# CG17691 2-oxoisovalerate dehydrogenase subunit beta, mitochondrial in Drosophila melanogaster

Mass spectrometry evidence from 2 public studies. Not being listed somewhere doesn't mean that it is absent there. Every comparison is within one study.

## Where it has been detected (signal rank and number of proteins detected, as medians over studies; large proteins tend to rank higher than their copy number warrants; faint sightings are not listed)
* whole body | #1800 of 3100 (1 study)

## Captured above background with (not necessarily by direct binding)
* NeutrAvidin pull-downs of biotinylated proteins from fat body of Drosophila melanogaster larvae 6 h after wing imaginal disc ablation | Golgi Mgat2-TurboID vs cytosolic V5-TurboID labeling | 2.1× (n=3)
* NeutrAvidin pull-downs of biotinylated proteins from fat body of Drosophila melanogaster larvae 6 h after wing imaginal disc ablation | ER BirA*G3-ER vs cytosolic V5-TurboID labeling | 2.2× (n=3)
* NeutrAvidin pull-downs of biotinylated proteins from fat body of Drosophila melanogaster larvae 0 h after wing imaginal disc ablation | ER BirA*G3-ER vs cytosolic V5-TurboID labeling | 2.3× (n=3)